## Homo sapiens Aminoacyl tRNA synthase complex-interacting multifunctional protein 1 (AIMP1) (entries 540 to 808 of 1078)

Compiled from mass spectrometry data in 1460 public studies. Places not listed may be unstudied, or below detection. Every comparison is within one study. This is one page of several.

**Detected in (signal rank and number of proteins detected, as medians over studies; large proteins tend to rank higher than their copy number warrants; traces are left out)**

- neurons: no. 1200 of 5800 (1 study)
- HFFF2 cells: no. 1300 of 6700 (1 study)
- SNU-475 cells: no. 510 of 1000 (1 study)
- astrocytes: no. 1000 of 4000 (3 studies, 820 to 1400)
- KURAMOCHI cells: no. 1100 of 5100 (1 study)
- KGN cells: no. 1000 of 4100 (3 studies, 850 to 1000)
- pancreas: no. 820 of 2600 (7 studies, 110 to 1700)
- hepatic stellate cells: no. 1300 of 6400 (1 study)
- articular chondrocytes: no. 1400 of 7200 (1 study)
- OKF6/TERT1 cells: no. 1000 of 4100 (1 study)
- podocytes: no. 840 of 2700 (2 studies, 680 to 990)
- tumor interstitial fluid: no. 770 of 2200 (1 study)
- intestinal organoid monolayers (Homo sapiens with microbial community): no. 1300 of 6300 (1 study)
- paraganglioma: no. 960 of 3500 (1 study)
- kidney tubulointerstitium: no. 1300 of 6800 (1 study)
- T cells: no. 1000 of 3700 (7 studies, 560 to 2100)
- CD3+ T cells: no. 920 of 3100 (1 study)
- iPS cells: no. 950 of 3400 (5 studies, 680 to 1100)
- H292 cells: no. 680 of 1700 (1 study)
- stem cell-derived cardiomyocyte aggregates: no. 1000 of 4000 (1 study)
- germinal vesicle oocytes: no. 1300 of 6000 (1 study)
- CFPAC-1 cells: no. 780 of 2200 (2 studies, 580 to 980)
- SW620 cells: no. 1200 of 5000 (6 studies, 640 to 1600)
- urothelial tumoroids: no. 1000 of 3800 (1 study)
- cardiac organoids: no. 1200 of 5200 (2 studies, 1200 to 1300)
- brainstem organoids: no. 920 of 3000 (1 study)
- gingival crevicular fluid: no. 500 of 880 (1 study)
- synovial fibroblasts: no. 1100 of 4100 (2 studies, 880 to 1300)
- pancreatic ductal adenocarcinoma xenograft (Homo sapiens with Mus musculus): no. 900 of 2800 (1 study)
- colorectal adenoma: no. 1200 of 5200 (2 studies, 1200 to 1300)
- T-ALL cells: no. 1200 of 4800 (2 studies)
- double-positive cells: no. 1300 of 5800 (1 study)
- teratoma: no. 990 of 3400 (1 study)
- monocytes: no. 910 of 2900 (4 studies, 670 to 1300)
- pancreatic neuroendocrine neoplasm: no. 1400 of 7000 (1 study)
- adrenal medulla: no. 840 of 2400 (1 study)
- A673 cells: no. 1300 of 5900 (2 studies, 760 to 1900)
- urothelial tumor cells: no. 1000 of 3700 (1 study)
- HPAC cells: no. 840 of 2400 (3 studies, 580 to 1000)
- nasal epithelium ALI culture (Homo sapiens with Severe acute respiratory syndrome coronavirus 2): no. 1100 of 4300 (1 study)
- patient-derived glioblastoma cells: no. 1100 of 4100 (1 study)
- nasal epithelium ALI culture: no. 1100 of 4300 (1 study)
- blood platelets: no. 1000 of 3700 (2 studies, 770 to 1300)
- naive T cells: no. 1300 of 5400 (1 study)
- glioma stem cells: no. 1400 of 7000 (3 studies, 1300 to 1900)
- thoracic aorta: no. 1400 of 6800 (1 study)
- pluripotent stem cells: no. 1300 of 5600 (1 study)
- air-liquid interface bronchial epithelial cultures (Homo sapiens with Rhinovirus C): no. 760 of 1900 (1 study)
- LN-18 cells: no. 830 of 2300 (1 study)
- foreskin fibroblasts: no. 960 of 3000 (3 studies, 720 to 1200)
- memory T cells: no. 1300 of 5500 (1 study)
- colon: no. 1200 of 4400 (6 studies, 690 to 1400)
- differentiated neural progenitor cells: no. 1400 of 5900 (1 study)
- melanoma: no. 1500 of 7300 (3 studies, 370 to 1800)
- bone marrow mesenchymal progenitor cells: no. 1000 of 3500 (1 study)
- BPH1 cells: no. 700 of 1600 (1 study)
- RPE1 cells: no. 980 of 3000 (5 studies, 670 to 1400)
- iPSC-derived midbrain progenitor cells: no. 1400 of 6700 (1 study)
- reticulocytes: no. 600 of 1200 (1 study)
- pancreatic islets: no. 1200 of 4700 (3 studies, 1000 to 2000)
- neural stem cell spheroids: no. 920 of 2600 (1 study)
- 451Lu cells: no. 1100 of 4000 (1 study)
- CuFi-5 cells: no. 1100 of 3700 (1 study)
- prostate: no. 1200 of 4700 (2 studies, 810 to 1600)
- naive B cells: no. 1000 of 3300 (2 studies, 930 to 1100)
- intermediate monocytes: no. 1200 of 4100 (1 study)
- regulatory T cells: no. 1000 of 3100 (1 study)
- breast tumor: no. 1200 of 4100 (7 studies, 980 to 2200)
- lung tumor: no. 1200 of 4700 (5 studies, 690 to 1300)
- cortical organoids: no. 1300 of 4900 (4 studies, 1100 to 1600)
- dentate gyrus: no. 1300 of 4900 (1 study)
- Hs68 cells: no. 620 of 1200 (1 study)
- type 2 skeletal muscle fibers: no. 800 of 1900 (1 study)
- CD34+ bone marrow cells: no. 1200 of 4100 (1 study)
- primary hepatocytes: no. 1300 of 4900 (3 studies, 1200 to 1300)
- tear fluid: no. 1000 of 3000 (5 studies, 640 to 1900)
- jejunal enteroids: no. 1500 of 6700 (1 study)
- colon organoids: no. 1100 of 3300 (3 studies, 790 to 1100)
- iPSC-derived astrocytes: no. 1500 of 6800 (4 studies, 960 to 2300)
- colon mucosa: no. 1100 of 3700 (4 studies, 850 to 1300)
- transplanted colon organoids: no. 1300 of 4700 (1 study)
- meningioma: no. 750 of 1600 (2 studies, 490 to 1000)
- Ewing sarcoma xenograft tumors (Homo sapiens with Mus musculus): no. 1400 of 5600 (1 study)
- CD8+ T cells: no. 910 of 2400 (4 studies, 800 to 1300)
- Huh7 cells (Homo sapiens with Zika virus): no. 800 of 1800 (1 study)
- iPSC-derived neurons: no. 1500 of 6800 (6 studies, 600 to 2800)
- iPSC-derived macrophages: no. 1300 of 4500 (4 studies, 1100 to 1500)
- frontal lobe: no. 1000 of 3000 (1 study)
- iPSC-derived cortical neurons: no. 1400 of 5500 (2 studies, 1300 to 1500)
- peripheral blood leukemia cells: no. 1400 of 5600 (3 studies, 1200 to 1400)
- platelets: no. 1100 of 3500 (5 studies, 920 to 2000)
- macrophages: no. 1200 of 3900 (1 study)
- liver spheroids: no. 1500 of 5900 (1 study)
- vertebra bone marrow: no. 1400 of 5400 (1 study)
- PC-3 and PC-3M cells: no. 980 of 2600 (1 study)
- HepaRG cells: no. 900 of 2200 (3 studies, 860 to 1100)
- jejunal mucosa: no. 1500 of 6400 (1 study)
- bronchoalveolar lavage fluid: no. 860 of 2000 (3 studies, 750 to 990)
- Huh7 cells (Homo sapiens with Poliovirus): no. 820 of 1800 (1 study)
- medulloblastoma tumor: no. 1800 of 8300 (1 study)
- anus: no. 980 of 2600 (1 study)
- prostate tumor xenograft: no. 750 of 1500 (1 study)
- Burkitt lymphoma tumor: no. 1400 of 4900 (1 study)
- MRC-5 cells: no. 950 of 2400 (2 studies, 670 to 1200)
- kidney cortex: no. 1300 of 4600 (2 studies, 1000 to 1600)
- hepatocyte-like cells: no. 1100 of 3300 (1 study)
- left ventricle: no. 1400 of 5000 (5 studies, 1100 to 1600)
- colorectal tumor: no. 1300 of 4000 (5 studies, 810 to 2600)
- amniotic fluid cells: no. 1000 of 2700 (1 study)
- CD8+ CAR-T cells: no. 1600 of 6400 (1 study)
- pheochromocytoma cells: no. 1200 of 3600 (1 study)
- HCA2 fibroblasts: no. 880 of 2000 (1 study)
- conventional CD4+ T cells: no. 1100 of 3000 (1 study)
- patient-derived tumoroids: no. 1600 of 6600 (1 study)
- NUGC-4 cells: no. 960 of 2300 (1 study)
- head and neck squamous cell carcinoma tumor: no. 1900 of 9200 (1 study)
- iPSC-derived midbrain dopaminergic neurons: no. 1600 of 6800 (2 studies, 1000 to 2300)
- ChiPS4 cells: no. 1200 of 3900 (1 study)
- LNCaP AI cells: no. 1600 of 6700 (1 study)
- midbrain organoids: no. 1300 of 4400 (2 studies, 1000 to 1600)
- BJ fibroblasts: no. 1000 of 2500 (1 study)
- urinary bladder: no. 1400 of 4600 (1 study)
- pluripotent stem cell-derived neurons: no. 1300 of 4100 (1 study)
- skin-derived mast cells: no. 1300 of 4100 (1 study)
- iPSC-derived dopaminergic neurons: no. 1900 of 8800 (1 study)
- liver: no. 1400 of 4700 (21 studies, middle half 1100 to 1500)
- glioblastoma stem cells: no. 1200 of 3400 (1 study)
- triple-negative breast cancer cells: no. 980 of 2300 (1 study)
- liver metastasis: no. 1700 of 7000 (1 study)
- adipose-derived stem cells: no. 1100 of 3100 (1 study)
- 1411H cells: no. 950 of 2100 (1 study)
- adipocytes: no. 1300 of 3700 (2 studies, 640 to 1900)
- prefrontal cortex: no. 1900 of 8500 (1 study)
- ReN-derived astrocytes: no. 1000 of 2300 (1 study)
- acute myeloid leukemia cells: no. 1400 of 4300 (1 study)
- CD8+ T cell clones: no. 1100 of 2800 (1 study)
- esophageal epithelium: no. 1000 of 2500 (1 study)
- cerebral cortex: no. 1600 of 5500 (4 studies, 1300 to 1900)
- glioblastoma tumor: no. 1200 of 3100 (1 study)
- Tig120 fibroblasts: no. 1300 of 3500 (1 study)
- iPSC-derived microglia: no. 1500 of 4800 (4 studies, 1000 to 1700)
- pancreatic stroma: no. 1600 of 5300 (1 study)
- iPSC-derived neural stem cells (Homo sapiens with Dengue virus): no. 830 of 1500 (1 study)
- umbilical cord blood: no. 1000 of 2200 (1 study)
- low-density neutrophils: no. 1200 of 3200 (1 study)
- iPSC-derived neural stem cells: no. 840 of 1500 (1 study)
- LM2 cells: no. 1900 of 7400 (1 study)
- SCC-25 cells: no. 1200 of 3300 (1 study)
- monocytes (Homo sapiens with Zika virus): no. 1200 of 2800 (1 study)
- heart left ventricle: no. 1600 of 5500 (3 studies, 780 to 1700)
- epidermal keratinocytes: no. 1200 of 2900 (3 studies, 790 to 1700)
- Huh7 cells (Homo sapiens with Dengue virus): no. 940 of 1800 (1 study)
- dorsolateral prefrontal cortex: no. 1200 of 2800 (1 study)
- peripheral blood AML blasts: no. 1600 of 5500 (1 study)
- bone marrow leukemic blasts: no. 1000 of 2200 (1 study)
- synovial membrane: no. 1800 of 7000 (1 study)
- pelvis: no. 1600 of 5400 (1 study)
- type 1 skeletal muscle fibers: no. 960 of 1900 (1 study)
- iPSC-derived neural stem cells (Homo sapiens with Zika virus): no. 860 of 1500 (1 study)
- intestinal epithelial cell monolayers: no. 1600 of 5500 (1 study)
- pleura: no. 1700 of 5500 (1 study)
- skeletal muscle: no. 1200 of 2700 (11 studies, middle half 1100 to 1400)
- differentiated neurons: no. 1300 of 3200 (1 study)
- circulating osteoprogenitor cells: no. 1200 of 2900 (1 study)
- metastatic tumor: no. 1000 of 2100 (1 study)
- muscle-tendon tissue: no. 1300 of 3000 (1 study)
- ocular surface: no. 910 of 1600 (1 study)
- blood neutrophils: no. 1500 of 4100 (5 studies, 1400 to 2300)
- 3D bone model: no. 1300 of 3300 (1 study)
- skin: no. 1400 of 3400 (11 studies, middle half 990 to 1500)
- iPSC-derived astrocytes (Homo sapiens with JC polyomavirus): no. 2000 of 7600 (1 study)
- subcutaneous adipose tissue: no. 1500 of 3900 (3 studies, 950 to 1700)
- hepatocytes: no. 1400 of 3500 (7 studies, 920 to 2100)
- intrahepatic cholangiocarcinoma cell lines: no. 1200 of 2700 (1 study)
- HFE145 cells: no. 1100 of 2400 (1 study)
- bile duct: no. 1600 of 4600 (1 study)
- cardiac microtissue: no. 1400 of 3300 (1 study)
- kidney: no. 1300 of 3200 (7 studies, 820 to 1600)
- interventricular septum: no. 1700 of 5400 (1 study)
- lymph node: no. 1100 of 2000 (1 study)
- skeletal muscle fibers: no. 1100 of 2000 (6 studies, 860 to 1300)
- tonsil: no. 1400 of 3600 (2 studies, 1200 to 1700)
- white matter: no. 1700 of 5200 (2 studies, 1400 to 2100)
- olfactory mucosa: no. 1400 of 3300 (1 study)
- sperm: no. 1200 of 2600 (9 studies, middle half 1000 to 1300)
- pancreatic β-like cell spheroids: no. 1200 of 2400 (1 study)
- left ventricle myocardium: no. 1300 of 2700 (2 studies, 890 to 1600)
- HFF-1 cells (Homo sapiens with Monkeypox virus): no. 1300 of 3000 (1 study)
- thyroid gland: no. 1500 of 4100 (2 studies, 1200 to 1900)
- neutrophils: no. 1300 of 3000 (5 studies, 330 to 1900)
- hippocampal graft (Homo sapiens with Mus musculus): no. 2100 of 7600 (1 study)
- kidney tubules: no. 1700 of 5000 (1 study)
- nasal mucosa: no. 1600 of 4000 (1 study)
- hepatocyte spheroids: no. 1400 of 3200 (3 studies, 1100 to 1600)
- liver microtissues: no. 900 of 1300 (1 study)
- gingival crevicular fluid (Homo sapiens with microbial community): no. 1200 of 2500 (1 study)
- pancreatic ductal adenocarcinoma cells: no. 950 of 1400 (1 study)
- ascending colon: no. 1200 of 2300 (1 study)
- placenta: no. 1100 of 2100 (2 studies, 820 to 1400)
- cortical neurons: no. 1200 of 2200 (1 study)
- pancreatic tumor stroma: no. 1100 of 1900 (1 study)
- myocardium: no. 1900 of 6000 (1 study)
- HSMM-C3 cells: no. 1600 of 4100 (1 study)
- gingiva: no. 960 of 1400 (1 study)
- HEK293T cells (Homo sapiens with Severe acute respiratory syndrome coronavirus 2): no. 1900 of 5200 (1 study)
- iPSC-derived cardioids: no. 1700 of 4600 (1 study)
- rectal cancer: no. 1600 of 4000 (1 study)
- carotid atherosclerotic plaque: no. 1700 of 4400 (1 study)
- brain: no. 1800 of 4900 (4 studies, 1300 to 3100)
- internal thoracic artery endothelial cells: no. 1400 of 3000 (1 study)
- VM-Cub-1 cells: no. 1300 of 2400 (1 study)
- hippocampus: no. 1700 of 4200 (3 studies, 1300 to 2400)
- heart: no. 1700 of 4200 (3 studies, 1500 to 2600)
- skull bone marrow: no. 1700 of 4300 (1 study)
- vertebra: no. 2000 of 5700 (1 study)
- high-grade glioma: no. 1600 of 3500 (2 studies, 1500 to 1600)
- right ventricle myocardium: no. 1400 of 2600 (1 study)
- B cells: no. 1400 of 2900 (3 studies, 1000 to 2600)
- honeycomb cyst airway: no. 1600 of 3500 (1 study)
- thyroid: no. 1200 of 1900 (3 studies, 810 to 1300)
- RH36 cells: no. 1800 of 4300 (1 study)
- D283 Med cells: no. 2600 of 9600 (1 study)
- SGBS preadipocytes: no. 1400 of 2600 (1 study)
- brown adipocytes: no. 1500 of 3100 (1 study)
- placental villi (Homo sapiens with Zika virus): no. 1600 of 3200 (1 study)
- frontal cortex: no. 1700 of 3900 (4 studies, 1400 to 2500)
- Purkinje cells: no. 1600 of 3400 (1 study)
- adipose tissue mast cells: no. 1500 of 3000 (1 study)
- soleus muscle: no. 1900 of 4700 (2 studies, 1200 to 2600)
- exocrine pancreas parenchyma: no. 1400 of 2500 (1 study)
- PEO1 cells: no. 2200 of 6300 (1 study)
- pelvis bone marrow: no. 2100 of 5500 (1 study)
- ovary: no. 1700 of 3600 (2 studies, 1300 to 2200)
- premotor cortex: no. 1700 of 3700 (1 study)
- right atrial appendage: no. 1800 of 3900 (1 study)
- dental plaque (microbial community with Homo sapiens): no. 1400 of 2500 (1 study)
- skull: no. 1900 of 4200 (2 studies, 1300 to 2400)
- diffuse intrinsic pontine glioma cells: no. 1700 of 3300 (1 study)
- tumor-associated macrophages: no. 2000 of 4700 (2 studies, 1200 to 2700)
- iris: no. 1500 of 2800 (1 study)
- N/TERT-1 keratinocytes: no. 2400 of 6900 (1 study)
- meninges: no. 1500 of 2800 (2 studies, 1400 to 1700)
- skin tumor: no. 2400 of 6500 (1 study)
- thymus: no. 1600 of 3100 (1 study)
- cortical plate: no. 1500 of 2600 (1 study)
- intestine: no. 1400 of 2200 (1 study)
- left atrial appendage: no. 1400 of 2200 (1 study)
- hESC-derived organoids: no. 2600 of 7200 (1 study)
- uterine fluid: no. 1500 of 2400 (1 study)
- placental villi: no. 1700 of 3200 (1 study)
- entorhinal cortex: no. 2100 of 4800 (1 study)
- sensorimotor cortex: no. 1800 of 3200 (1 study)
- skin mast cells: no. 1700 of 2900 (1 study)
- CA1 region of hippocampus: no. 2300 of 5300 (1 study)
- lung adenocarcinoma cells: no. 2400 of 5600 (3 studies, 690 to 3300)
- visceral adipose tissue: no. 1500 of 2400 (2 studies)
- femoral artery: no. 1900 of 3600 (1 study)
- CD4+ CAR-T cells: no. 2300 of 5100 (1 study)
- colon submucosa/wall: no. 1700 of 3000 (1 study)
- amnion: no. 1500 of 2100 (1 study)
- ventricular zone: no. 1600 of 2600 (1 study)
- epithelial cells: no. 1700 of 2900 (1 study)
- trigeminal ganglion: no. 1600 of 2300 (1 study)
- cerebellum: no. 2000 of 3700 (2 studies, 1600 to 2500)
- middle temporal gyrus: no. 1900 of 3200 (1 study)
- brainstem: no. 2100 of 4000 (1 study)
- temporal cortex: no. 2300 of 4800 (2 studies)
- substantia nigra: no. 2400 of 5000 (2 studies, 1300 to 3400)
- aortic valve: no. 2100 of 3800 (1 study)